Brain amino acids in new honeybee foragers versus newly emerged workers (Apis mellifera)

Worker honeybees switch from in-hive work to foraging outside the colony as they age, typically after about two to three weeks. Brains of new foragers, collected one to two days after they began foraging, were compared with brains of workers sampled on the day of emergence. Free amino acids were quantified by targeted LC-MS/MS.

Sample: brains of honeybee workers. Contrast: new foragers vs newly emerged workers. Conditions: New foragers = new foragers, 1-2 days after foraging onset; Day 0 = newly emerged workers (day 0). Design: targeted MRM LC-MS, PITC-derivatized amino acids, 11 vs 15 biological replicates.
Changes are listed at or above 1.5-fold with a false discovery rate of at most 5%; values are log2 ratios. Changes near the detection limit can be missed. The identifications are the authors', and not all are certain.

Of 21 compounds compared, 3 were higher and 7 lower in “New foragers” than in “Day 0”.

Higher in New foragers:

| molecule | log2 fold change | replicates agreeing |
| --- | --- | --- |
| Proline | +2.0 | 11/11 |
| Histidine | +1.3 | 11/11 |
| GABA | +0.6 | 11/11 |

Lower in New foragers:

| compound | log2 fold change | replicates agreeing |
| --- | --- | --- |
| Tryptophan | -3.4 | 11/11 |
| Phenylalanine | -2.1 | 11/11 |
| Tyrosine | -2.1 | 11/11 |
| Lysine | -1.1 | 11/11 |
| Leucine | -0.9 | 11/11 |
| Asparagine | -0.8 | 11/11 |
| Valine | -0.6 | 10/11 |

Tryptophan is almost elevenfold lower in new foragers, with tyrosine and phenylalanine about fourfold lower. Proline rises about fourfold, and GABA modestly. Foragers come mostly from two of the three hives.